**Sus scrofa SPAG8 – Sperm associated antigen 8**

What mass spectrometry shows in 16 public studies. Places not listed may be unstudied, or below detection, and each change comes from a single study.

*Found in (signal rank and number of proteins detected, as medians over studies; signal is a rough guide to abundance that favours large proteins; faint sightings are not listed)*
- heart left ventricle: #140 of 3500 (1 study)
- heart: #240 of 2400 (1 study)
- liver: #430 of 3700 (2 studies, 200 to 650)
- lung: #370 of 2800 (2 studies, 99 to 640)
- pancreas: #680 of 6000 (1 study)
- glomerulus: #400 of 1400 (1 study)
- duodenum: #700 of 3500 (1 study)
- sperm: #510 of 1700 (1 study)
- longissimus dorsi muscle: #1000 of 5100 (1 study)
- skeletal muscle: #830 of 3000 (1 study)
- sperm: #600 of 1500 (2 studies, 500 to 700)
- proximal colon: #920 of 3500 (1 study)
- endometrium: #1700 of 5100 (1 study)
- kidney: #1500 of 3300 (1 study)
- jejunum: #1600 of 3500 (1 study)
- distal colon: #2200 of 3200 (1 study)
- ileum: #2300 of 3300 (1 study)

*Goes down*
- longissimus dorsi muscle of small-body Lijiang pigs; 6 months vs 0 months old, small-body Lijiang pigs: 2.3-fold (n=3)